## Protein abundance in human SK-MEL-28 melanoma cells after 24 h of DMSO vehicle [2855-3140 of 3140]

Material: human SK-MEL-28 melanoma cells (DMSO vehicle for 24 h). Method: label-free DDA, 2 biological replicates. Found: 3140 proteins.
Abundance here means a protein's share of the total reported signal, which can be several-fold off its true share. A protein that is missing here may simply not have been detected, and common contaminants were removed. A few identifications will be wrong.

PIK3R1 (Phosphatidylinositol 3-kinase regulatory subunit alpha): 3.7 ppm; DNAJA2 (DnaJ homolog subfamily A member 2): 3.7 ppm; APPL1 (DCC-interacting protein 13-alpha): 3.7 ppm; CUL2 (Cullin-2): 3.7 ppm; MACROD1 (ADP-ribose glycohydrolase MACROD1): 3.7 ppm; GNAI1 (Guanine nucleotide-binding protein G(i) subunit alpha-1): 3.7 ppm; FLNB (Filamin-B): 3.7 ppm; PEF1 (Peflin): 3.6 ppm; RBBP6 (E3 ubiquitin-protein ligase RBBP6): 3.6 ppm; HSD17B7 (3-keto-steroid reductase/17-beta-hydroxysteroid dehydrogenase 7): 3.6 ppm; SRPK2 (SRSF protein kinase 2): 3.6 ppm; DNAJC3 (DnaJ homolog subfamily C member 3): 3.6 ppm; SMAD2 (Mothers against decapentaplegic homolog 2): 3.6 ppm; NUBP2 (Cytosolic Fe-S cluster assembly factor NUBP2): 3.6 ppm; IRGQ (Immunity-related GTPase family Q protein): 3.6 ppm; SPNS1 (Protein spinster homolog 1): 3.5 ppm; HMGN3 (High mobility group nucleosome-binding domain-containing protein 3): 3.5 ppm; RETREG3 (Reticulophagy regulator 3): 3.5 ppm; SLC43A3 (Equilibrative nucleobase transporter 1): 3.5 ppm; URB1 (Nucleolar pre-ribosomal-associated protein 1): 3.5 ppm; PLEKHO2 (Pleckstrin homology domain-containing family O member 2): 3.5 ppm; NELFA (Negative elongation factor A): 3.5 ppm; QTRT1 (Queuine tRNA-ribosyltransferase catalytic subunit 1): 3.5 ppm; NADK2 (NAD kinase 2, mitochondrial): 3.4 ppm; PPP3CA (Protein phosphatase 3 catalytic subunit alpha): 3.4 ppm; DHRS1 (Dehydrogenase/reductase SDR family member 1): 3.4 ppm; USP48 (Ubiquitin carboxyl-terminal hydrolase 48): 3.4 ppm; PPP2R5E (Serine/threonine-protein phosphatase 2A 56 kDa regulatory subunit epsilon isoform): 3.4 ppm.
CDKN2AIPNL (CDKN2AIP N-terminal-like protein): 3.4 ppm; SMARCD1 (SWI/SNF-related matrix-associated actin-dependent regulator of chromatin subfamily D member 1): 3.4 ppm; HDHD2 (Haloacid dehalogenase-like hydrolase domain-containing protein 2): 3.4 ppm; LONP2 (Lon protease homolog 2, peroxisomal): 3.4 ppm; VPS45 (Vacuolar protein sorting-associated protein 45): 3.4 ppm; MOB4 (MOB-like protein phocein): 3.4 ppm; MCMBP (Mini-chromosome maintenance complex-binding protein): 3.4 ppm; MCU (Calcium uniporter protein, mitochondrial): 3.4 ppm; VPS33A (Vacuolar protein sorting-associated protein 33A): 3.3 ppm; PLD1 (Phospholipase D1): 3.3 ppm; CDC23 (Cell division cycle protein 23 homolog): 3.3 ppm; MOXD1 (DBH-like monooxygenase protein 1): 3.3 ppm; UBE2O ((E3-independent) E2 ubiquitin-conjugating enzyme): 3.3 ppm; SCFD2 (Sec1 family domain-containing protein 2): 3.3 ppm; CRMP1 (Dihydropyrimidinase-related protein 1): 3.3 ppm; GTF2F2 (General transcription factor IIF subunit 2): 3.3 ppm; C8orf82 (UPF0598 protein C8orf82): 3.3 ppm; RMND1 (Required for meiotic nuclear division protein 1 homolog): 3.3 ppm; IPO11 (Importin-11): 3.2 ppm; ECE1 (Endothelin-converting enzyme 1): 3.2 ppm; RINT1 (RAD50-interacting protein 1): 3.2 ppm, found in 1 of 2; MINPP1 (Multiple inositol polyphosphate phosphatase 1): 3.2 ppm; FMR1 (Fragile X messenger ribonucleoprotein 1): 3.2 ppm; BCKDHA (2-oxoisovalerate dehydrogenase subunit alpha, mitochondrial): 3.2 ppm; PSME4 (Proteasome activator complex subunit 4): 3.2 ppm; MITF (Microphthalmia-associated transcription factor): 3.2 ppm; PRKACA (cAMP-dependent protein kinase catalytic subunit alpha): 3.2 ppm; GET4 (Golgi to ER traffic protein 4 homolog): 3.2 ppm.
DUSP12 (Dual specificity protein phosphatase 12): 3.2 ppm; CNN2 (Calponin-2): 3.1 ppm; PRPF38A (Pre-mRNA-splicing factor 38A): 3.1 ppm; DNAAF5 (Dynein axonemal assembly factor 5): 3.1 ppm; FARP1 (FERM, ARHGEF and pleckstrin domain-containing protein 1): 3.1 ppm; OSBP (Oxysterol-binding protein 1): 3.1 ppm; ACSS1 (Acetyl-coenzyme A synthetase 2-like, mitochondrial): 3.1 ppm; AHCYL2 (Adenosylhomocysteinase 3): 3.1 ppm; AFF4 (AF4/FMR2 family member 4): 3.1 ppm; VRK2 (Serine/threonine-protein kinase VRK2): 3.1 ppm; SUMF1 (Formylglycine-generating enzyme): 3 ppm; PFDN5 (Prefoldin subunit 5): 3 ppm; RPF1 (Ribosome production factor 1): 3 ppm; AKAP8 (A-kinase anchor protein 8): 3 ppm; TXNRD2 (Thioredoxin reductase 2, mitochondrial): 3 ppm; STX3 (Syntaxin-3): 3 ppm; TMEM68 (DGAT1/2-independent enzyme synthesizing storage lipids): 3 ppm; PDCD2L (Programmed cell death protein 2-like): 2.9 ppm; PTPN23 (Tyrosine-protein phosphatase non-receptor type 23): 2.9 ppm; CHST14 (Carbohydrate sulfotransferase 14): 2.9 ppm; RPAP3 (RNA polymerase II-associated protein 3): 2.9 ppm; ADD3 (Gamma-adducin): 2.9 ppm; DHX8 (ATP-dependent RNA helicase DHX8): 2.9 ppm; PARP4 (Protein mono-ADP-ribosyltransferase PARP4): 2.9 ppm; RBM45 (RNA-binding protein 45): 2.9 ppm; COIL (Coilin): 2.9 ppm; RNF20 (E3 ubiquitin-protein ligase BRE1A): 2.9 ppm; SKIC3 (Superkiller complex protein 3): 2.9 ppm.
STX8 (Syntaxin-8): 2.9 ppm; PRMT3 (Protein arginine N-methyltransferase 3): 2.9 ppm; PALS2 (Protein PALS2): 2.8 ppm; SLC35E1 (Solute carrier family 35 member E1): 2.8 ppm; NECAP2 (Adaptin ear-binding coat-associated protein 2): 2.8 ppm; PLGRKT (Plasminogen receptor (KT)): 2.8 ppm; ABHD6 (Monoacylglycerol lipase ABHD6): 2.8 ppm; P3H2 (Prolyl 3-hydroxylase 2): 2.8 ppm; CBX8 (Chromobox protein homolog 8): 2.8 ppm; INTS1 (Integrator complex subunit 1): 2.8 ppm; AKT1 (RAC-alpha serine/threonine-protein kinase): 2.7 ppm; STK26 (Serine/threonine-protein kinase 26): 2.7 ppm; LUC7L (Putative RNA-binding protein Luc7-like 1): 2.7 ppm; SURF1 (Surfeit locus protein 1): 2.7 ppm; TRUB2 (Pseudouridylate synthase TRUB2, mitochondrial): 2.7 ppm; SPP1 (Osteopontin): 2.7 ppm; LIG1 (DNA ligase 1): 2.7 ppm; THOC3 (THO complex subunit 3): 2.7 ppm; CPS1 (Carbamoyl-phosphate synthase [ammonia], mitochondrial): 2.7 ppm; PIK3R4 (Phosphoinositide 3-kinase regulatory subunit 4): 2.7 ppm; NSRP1 (Nuclear speckle splicing regulatory protein 1): 2.7 ppm; NELFCD (Negative elongation factor C/D): 2.7 ppm; SLU7 (Pre-mRNA-splicing factor SLU7): 2.6 ppm; MRPS12 (Small ribosomal subunit protein uS12m): 2.6 ppm; NFYC (Nuclear transcription factor Y subunit gamma): 2.6 ppm; CCDC22 (Coiled-coil domain-containing protein 22): 2.6 ppm; CUL5 (Cullin-5): 2.6 ppm; TFCP2 (Alpha-globin transcription factor CP2): 2.6 ppm.
KHDRBS3 (KH domain-containing, RNA-binding, signal transduction-associated protein 3): 2.6 ppm; AAMP (Angio-associated migratory cell protein): 2.6 ppm, found in 1 of 2; PDPR (Pyruvate dehydrogenase phosphatase regulatory subunit, mitochondrial): 2.6 ppm; KIF23 (Kinesin-like protein KIF23): 2.6 ppm; SNX4 (Sorting nexin-4): 2.6 ppm; OXSM (3-oxoacyl-[acyl-carrier-protein] synthase, mitochondrial): 2.6 ppm; CWF19L1 (CWF19-like protein 1): 2.5 ppm; NCAPG2 (Condensin-2 complex subunit G2): 2.5 ppm; MRM1 (rRNA methyltransferase 1, mitochondrial): 2.5 ppm; POLRMT (DNA-directed RNA polymerase, mitochondrial): 2.5 ppm; SUN1 (SUN domain-containing protein 1): 2.5 ppm; HEATR3 (HEAT repeat-containing protein 3): 2.5 ppm; MAOA (Amine oxidase [flavin-containing] A): 2.5 ppm; HLA-C (HLA class I histocompatibility antigen, C alpha chain): 2.4 ppm; GDAP1 (Ganglioside-induced differentiation-associated protein 1): 2.4 ppm; SYNE2 (Nesprin-2): 2.4 ppm; CKMT1A (Creatine kinase U-type, mitochondrial): 2.4 ppm; WASHC2C (WASH complex subunit 2C): 2.4 ppm; LARP7 (La-related protein 7): 2.4 ppm; DAAM2 (Disheveled-associated activator of morphogenesis 2): 2.4 ppm; SLC25A19 (Mitochondrial thiamine pyrophosphate carrier): 2.4 ppm; GORASP1 (Golgi reassembly-stacking protein 1): 2.3 ppm; AKAP8L (A-kinase anchor protein 8-like): 2.3 ppm; UBAP2 (Ubiquitin-associated protein 2): 2.3 ppm; ADD1 (Alpha-adducin): 2.3 ppm; ALG2 (Alpha-1,3/1,6-mannosyltransferase ALG2): 2.3 ppm; VPS26C (Vacuolar protein sorting-associated protein 26C): 2.3 ppm; NUDT1 (Oxidized purine nucleoside triphosphate hydrolase): 2.3 ppm.
POLA1 (DNA polymerase alpha catalytic subunit): 2.3 ppm; NLE1 (Notchless protein homolog 1): 2.3 ppm; GPR89B (Golgi pH regulator B): 2.3 ppm; TP53RK (EKC/KEOPS complex subunit TP53RK): 2.3 ppm; TKFC (Triokinase/FMN cyclase): 2.3 ppm; RNF130 (E3 ubiquitin-protein ligase RNF130): 2.2 ppm; PRDX2 (Peroxiredoxin-2): 2.2 ppm; GUK1 (Guanylate kinase): 2.2 ppm; HTATSF1 (17S U2 SnRNP complex component HTATSF1): 2.2 ppm; SPG21 (Maspardin): 2.2 ppm; PDXK (Pyridoxal kinase): 2.2 ppm; VPS4A (Vacuolar protein sorting-associated protein 4A): 2.2 ppm, found in 1 of 2; EIF4G3 (Eukaryotic translation initiation factor 4 gamma 3): 2.2 ppm; SMARCAD1 (SWI/SNF-related matrix-associated actin-dependent regulator of chromatin subfamily A containing DEAD/H box 1): 2.2 ppm; FTO (Alpha-ketoglutarate-dependent dioxygenase FTO): 2.1 ppm; DHX37 (Probable ATP-dependent RNA helicase DHX37): 2.1 ppm; STAM2 (Signal transducing adapter molecule 2): 2.1 ppm; RARS2 (Probable arginine--tRNA ligase, mitochondrial): 2.1 ppm; NUDT16 (U8 snoRNA-decapping enzyme): 2.1 ppm; RAMAC (RNA guanine-N7 methyltransferase activating subunit): 2.1 ppm; EXOSC8 (Exosome complex component RRP43): 2.1 ppm; GSK3A (Glycogen synthase kinase-3 alpha): 2 ppm; STX18 (Syntaxin-18): 2 ppm; PTGR1 (Prostaglandin reductase 1): 2 ppm; SAAL1 (Protein SAAL1): 2 ppm; NCOR1 (Nuclear receptor corepressor 1): 2 ppm; PLAA (Phospholipase A-2-activating protein): 2 ppm; ZEB2 (Zinc finger E-box-binding homeobox 2): 2 ppm.
HMBS (Porphobilinogen deaminase): 2 ppm; CLPTM1L (Lipid scramblase CLPTM1L): 2 ppm; DPY30 (Protein dpy-30 homolog): 2 ppm; AKT2 (RAC-beta serine/threonine-protein kinase): 1.9 ppm; DCAF1 (DDB1- and CUL4-associated factor 1): 1.9 ppm; POLR3C (DNA-directed RNA polymerase III subunit RPC3): 1.9 ppm; KCTD15 (BTB/POZ domain-containing protein KCTD15): 1.9 ppm; HGH1 (Protein HGH1 homolog): 1.9 ppm; SVIL (Supervillin): 1.9 ppm; GFAP (Glial fibrillary acidic protein): 1.9 ppm; COX15 (Heme A synthase COX15): 1.9 ppm; CSNK1E (Casein kinase I isoform epsilon): 1.9 ppm; KCMF1 (E3 ubiquitin-protein ligase KCMF1): 1.9 ppm; ANKFY1 (Rabankyrin-5): 1.9 ppm; COMMD1 (COMM domain-containing protein 1): 1.8 ppm; GMPR2 (GMP reductase 2): 1.8 ppm; DNAJC1 (DnaJ homolog subfamily C member 1): 1.8 ppm; SLC4A7 (Sodium bicarbonate cotransporter 3): 1.8 ppm; DNAJC2 (DnaJ homolog subfamily C member 2): 1.8 ppm; MAP2K3 (Dual specificity mitogen-activated protein kinase kinase 3): 1.8 ppm; PDCD4 (Programmed cell death protein 4): 1.7 ppm, found in 1 of 2; GNAO1 (Guanine nucleotide-binding protein G(o) subunit alpha): 1.7 ppm; KLHL7 (Kelch-like protein 7): 1.7 ppm; H3C1 (Histone H3.1): 1.6 ppm; SRCAP (Helicase SRCAP): 1.6 ppm; PRORP (Mitochondrial ribonuclease P catalytic subunit): 1.6 ppm; RETREG2 (Reticulophagy regulator 2): 1.6 ppm; ARPC1A (Actin-related protein 2/3 complex subunit 1A): 1.6 ppm.
WLS (Protein wntless homolog): 1.6 ppm; SQLE (Squalene monooxygenase): 1.6 ppm; LPCAT1 (Lysophosphatidylcholine acyltransferase 1): 1.6 ppm; MSH3 (DNA mismatch repair protein Msh3): 1.6 ppm; CUX1 (Homeobox protein cut-like 1): 1.5 ppm; PRKAG1 (5'-AMP-activated protein kinase subunit gamma-1): 1.5 ppm; NRBP1 (Nuclear receptor-binding protein): 1.5 ppm; YTHDF3 (YTH domain-containing family protein 3): 1.5 ppm; IGSF3 (Immunoglobulin superfamily member 3): 1.5 ppm; HRAS (GTPase HRas): 1.5 ppm; TEFM (Transcription elongation factor, mitochondrial): 1.4 ppm; PRAF2 (PRA1 family protein 2): 1.4 ppm; PPFIA1 (Liprin-alpha-1): 1.4 ppm; WASHC4 (WASH complex subunit 4): 1.4 ppm; TFAP2B (Transcription factor AP-2-beta): 1.4 ppm; BRAT1 (Integrator complex assembly factor BRAT1): 1.4 ppm; LZIC (Protein LZIC): 1.4 ppm; COPG2 (Coatomer subunit gamma-2): 1.4 ppm; SEC24B (Protein transport protein Sec24B): 1.4 ppm; THAP11 (THAP domain-containing protein 11): 1.4 ppm; GID8 (Glucose-induced degradation protein 8 homolog): 1.4 ppm; CDC40 (Pre-mRNA-processing factor 17): 1.4 ppm; DHX29 (ATP-dependent RNA helicase DHX29): 1.3 ppm; HDGFL3 (Hepatoma-derived growth factor-related protein 3): 1.3 ppm, found in 1 of 2; PKN2 (Serine/threonine-protein kinase N2): 1.3 ppm; UAP1 (UDP-N-acetylhexosamine pyrophosphorylase): 1.3 ppm, found in 1 of 2; CHD8 (Chromodomain-helicase-DNA-binding protein 8): 1.3 ppm; GNPAT (Dihydroxyacetone phosphate acyltransferase): 1.3 ppm.
EIF2D (Eukaryotic translation initiation factor 2D): 1.3 ppm; ACSF3 (Malonate--CoA ligase ACSF3, mitochondrial): 1.3 ppm; DNAJB4 (DnaJ homolog subfamily B member 4): 1.3 ppm; ECHDC1 (Ethylmalonyl-CoA decarboxylase): 1.3 ppm; GATB (Glutamyl-tRNA(Gln) amidotransferase subunit B, mitochondrial): 1.2 ppm; SAR1B (Small COPII coat GTPase SAR1B): 1.2 ppm; UBXN7 (UBX domain-containing protein 7): 1.2 ppm; KAT7 (Histone acetyltransferase KAT7): 1.2 ppm; NAGA (Alpha-N-acetylgalactosaminidase): 1.2 ppm; PPP2R2D (Serine/threonine-protein phosphatase 2A 55 kDa regulatory subunit B delta isoform): 1.2 ppm; NCOA5 (Nuclear receptor coactivator 5): 1.2 ppm; TCAF1 (TRPM8 channel-associated factor 1): 1.2 ppm; WDR81 (WD repeat-containing protein 81): 1.2 ppm; VPS33B (Vacuolar protein sorting-associated protein 33B): 1.1 ppm; PPIP5K2 (Inositol hexakisphosphate and diphosphoinositol-pentakisphosphate kinase 2): 1.1 ppm; DNM3 (Dynamin-3): 1 ppm, found in 1 of 2; OSBPL5 (Oxysterol-binding protein-related protein 5): 1 ppm; S100A9 (Protein S100-A9): 1 ppm; BCKDK (Branched-chain alpha-ketoacid dehydrogenase kinase): 1 ppm; TSPYL1 (Testis-specific Y-encoded-like protein 1): 1 ppm; TAMM41 (Phosphatidate cytidylyltransferase, mitochondrial): 1 ppm; RAB27B (Ras-related protein Rab-27B): 0.99 ppm; MED12 (Mediator of RNA polymerase II transcription subunit 12): 0.96 ppm; FOXRED1 (FAD-dependent oxidoreductase domain-containing protein 1): 0.95 ppm; PPP1R10 (Serine/threonine-protein phosphatase 1 regulatory subunit 10): 0.95 ppm; SLC35F2 (Solute carrier family 35 member F2): 0.94 ppm; PRIM1 (DNA primase small subunit): 0.93 ppm; INTS4 (Integrator complex subunit 4): 0.92 ppm.
FKBP7 (Peptidyl-prolyl cis-trans isomerase FKBP7): 0.92 ppm; ATAD1 (Outer mitochondrial transmembrane helix translocase): 0.92 ppm; DCBLD2 (Discoidin, CUB and LCCL domain-containing protein 2): 0.9 ppm, found in 1 of 2; ACTR5 (Actin-related protein 5): 0.88 ppm; MMS19 (MMS19 nucleotide excision repair protein homolog): 0.88 ppm; TNPO2 (Transportin-2): 0.8 ppm; POTEKP (Putative beta-actin-like protein 3): 0.8 ppm; MAGED1 (Melanoma-associated antigen D1): 0.75 ppm; CDK6 (Cyclin-dependent kinase 6): 0.71 ppm; LRP1 (Prolow-density lipoprotein receptor-related protein 1): 0.71 ppm; ME1 (NADP-dependent malic enzyme): 0.66 ppm, found in 1 of 2; ATL1 (Atlastin-1): 0.64 ppm; SCAF8 (SR-related and CTD-associated factor 8): 0.63 ppm; PPP4R3B (Serine/threonine-protein phosphatase 4 regulatory subunit 3B): 0.62 ppm; ERCC3 (General transcription and DNA repair factor IIH helicase/translocase subunit XPB): 0.56 ppm; UBQLN4 (Ubiquilin-4): 0.54 ppm; NCAPD3 (Condensin-2 complex subunit D3): 0.53 ppm; SDR39U1 (Epimerase family protein SDR39U1): 0.53 ppm; CYP7B1 (Cytochrome P450 7B1): 0.52 ppm; MON2 (Protein MON2 homolog): 0.48 ppm; POLR2J (DNA-directed RNA polymerase II subunit RPB11-a): 0.46 ppm; PTPRG (Receptor-type tyrosine-protein phosphatase gamma): 0.45 ppm, found in 1 of 2; SPTLC2 (Serine palmitoyltransferase 2): 0.45 ppm, found in 1 of 2; CDK13 (Cyclin-dependent kinase 13): 0.41 ppm; MALSU1 (Mitochondrial assembly of ribosomal large subunit protein 1): 0.4 ppm, found in 1 of 2; GOLPH3 (Golgi phosphoprotein 3): 0.4 ppm; NHEJ1 (Non-homologous end-joining factor 1): 0.32 ppm; POLR2D (DNA-directed RNA polymerase II subunit RPB4): 0.3 ppm, found in 1 of 2.
GNB4 (Guanine nucleotide-binding protein subunit beta-4): 0.24 ppm, found in 1 of 2; EDC3 (Enhancer of mRNA-decapping protein 3): 0.24 ppm, found in 1 of 2; MED23 (Mediator of RNA polymerase II transcription subunit 23): 0.23 ppm; C2CD2 (C2 domain-containing protein 2): 0.17 ppm; SH3BP1 (SH3 domain-binding protein 1): 0.074 ppm; PRPSAP1 (Phosphoribosyl pyrophosphate synthase-associated protein 1): 0.067 ppm, found in 1 of 2.